## CHEK1, Dolichyl-diphosphooligosaccharide--protein glycosyltransferase subunit STT3A in Sus scrofa

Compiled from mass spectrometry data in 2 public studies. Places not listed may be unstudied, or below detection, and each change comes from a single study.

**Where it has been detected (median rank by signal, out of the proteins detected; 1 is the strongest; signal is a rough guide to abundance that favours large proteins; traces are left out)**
* heart	rank 1500 of 2400 (1 study)

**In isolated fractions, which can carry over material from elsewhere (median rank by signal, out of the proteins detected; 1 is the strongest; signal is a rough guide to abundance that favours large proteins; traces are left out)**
* gastric parietal cells, stimulation-associated vesicles	rank 390 of 2400 (1 study)
* gastric parietal cells, tubulovesicles	rank 640 of 2400 (1 study)